# Triticum aestivum Uncharacterized protein (LOC123121342)

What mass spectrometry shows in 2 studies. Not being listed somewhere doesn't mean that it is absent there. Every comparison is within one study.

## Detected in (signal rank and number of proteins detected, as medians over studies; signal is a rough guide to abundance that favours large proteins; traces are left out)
* root — #170 of 6100 (1 study)
* leaf — #2000 of 4100 (1 study)

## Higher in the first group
* leaves of hydroponically grown wheat seedlings (cultivar Leningradskaya 6) | drought (20% PEG-6000, 8 days) vs control | 1.5× (n=3)